Mycolicibacterium smegmatis MSMEG_4083 – Monooxygenase

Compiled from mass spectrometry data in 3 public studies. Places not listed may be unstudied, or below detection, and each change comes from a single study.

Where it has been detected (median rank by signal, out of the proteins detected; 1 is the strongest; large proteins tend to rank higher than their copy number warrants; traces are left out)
cultured cells — no. 1300 of 3600 (3 studies, 930 to 1400)

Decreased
heat shock 45 °C for 3 h vs 37 °C, wild type — Mycolicibacterium smegmatis MC2 155 cultures grown in 7H9 medium — 1.8× (n=3)
ΔaltRP deletion vs ΔaltRP complemented with the altRP operon, zinc-limited — cell lysates of Mycolicibacterium smegmatis mc2155 cultured in Sauton's medium without zinc supplementation — 2.4× (n=5)